## Homo sapiens B3KML9 (Delta-tubulin)

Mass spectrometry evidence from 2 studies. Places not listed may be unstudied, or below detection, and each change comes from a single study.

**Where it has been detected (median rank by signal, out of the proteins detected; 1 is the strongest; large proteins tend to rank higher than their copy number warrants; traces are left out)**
- Mast97 cells; no. 33 of 8700 (1 study)
- MAST109 cells; no. 34 of 8700 (1 study)
- KCNR cells; no. 39 of 8700 (1 study)
- SEM cells; no. 160 of 8100 (1 study)